# Rattus norvegicus Phkb, Phosphorylase b kinase regulatory subunit

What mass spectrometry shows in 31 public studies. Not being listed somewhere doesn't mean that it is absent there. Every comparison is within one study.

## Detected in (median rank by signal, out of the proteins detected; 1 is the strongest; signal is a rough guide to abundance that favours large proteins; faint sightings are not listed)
- tibialis anterior muscle  no. 97 of 640 (1 study)
- plantaris muscle  no. 210 of 1100 (1 study)
- skeletal muscle  no. 500 of 3400 (1 study)
- cerebrospinal fluid  no. 470 of 990 (1 study)
- neurointermediate lobe of pituitary  no. 1500 of 7400 (2 studies)
- right atrium  no. 1400 of 5700 (1 study)
- hippocampus  no. 1600 of 6800 (4 studies, 1300 to 3800)
- left atrium  no. 1500 of 5600 (1 study)
- cardiomyocytes  no. 1900 of 5500 (1 study)
- left ventricle  no. 1900 of 5400 (1 study)
- right ventricle  no. 2000 of 5300 (1 study)
- frontal cortex  no. 2200 of 5800 (2 studies, 1100 to 3300)
- heart left ventricle  no. 1800 of 3600 (2 studies, 1400 to 2300)
- nucleus accumbens  no. 2100 of 4600 (1 study)
- spinal cord  no. 2600 of 6700 (2 studies, 2200 to 3100)
- cerebellar white matter  no. 2400 of 4900 (1 study)
- medial prefrontal cortex  no. 2300 of 4500 (1 study)
- cerebellum molecular layer  no. 2700 of 5100 (1 study)
- trigeminal ganglion  no. 2700 of 4800 (1 study)
- heart  no. 3000 of 5500 (2 studies, 3000 to 3100)
- liver  no. 2600 of 4100 (5 studies, 1200 to 2900)
- medial amygdala  no. 3100 of 4500 (1 study)

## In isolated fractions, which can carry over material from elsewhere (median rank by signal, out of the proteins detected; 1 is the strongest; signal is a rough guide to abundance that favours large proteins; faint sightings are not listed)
- brain, synaptic vesicles  no. 570 of 3200 (1 study)
- frontal cortex, synaptosomes  no. 980 of 6700 (1 study)
- liver, microsomes  no. 1600 of 5400 (1 study)

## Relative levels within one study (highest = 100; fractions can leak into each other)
- skeletal muscle 100, kidney 6, lung 6, testis 3

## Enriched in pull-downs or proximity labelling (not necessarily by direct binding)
- RFP-Trap pull-downs from neonatal rat ventricular myocytes; PDE3A1-mCherry pull-down vs mCherry alone: quantified only in PDE3A1 bait (n=3)
- RFP-Trap pull-downs from neonatal rat ventricular myocytes; PDE3A2-mCherry pull-down vs mCherry alone: quantified only in PDE3A2 bait (n=3)

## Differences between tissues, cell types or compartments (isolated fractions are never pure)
- heart tissue of rats; right atrium vs right ventricle: 1.8-fold higher (n=3)
- Rattus norvegicus; leg muscle vs kidney: 18-fold higher (n=4)

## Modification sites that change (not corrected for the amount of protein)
- S19 phosphorylation (A0A0G2K9C8): differentiated rat L6 myotubes; hyperosmotic stress vs untreated: 2.4-fold higher (n=3)
- S692 phosphorylation (A0A0G2K9C8): differentiated rat L6 myotubes; hyperosmotic stress vs untreated: 2.4-fold lower (n=3)